## Electron transfer flavoprotein subunit beta (APZ42_022450), Daphnia magna

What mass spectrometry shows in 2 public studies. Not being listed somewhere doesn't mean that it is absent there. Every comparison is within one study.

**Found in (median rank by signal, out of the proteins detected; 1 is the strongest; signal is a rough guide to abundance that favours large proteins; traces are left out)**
gut — rank 500 of 5000 (1 study)
whole body — rank 600 of 4400 (1 study)
whole organism — rank 810 of 2300 (1 study)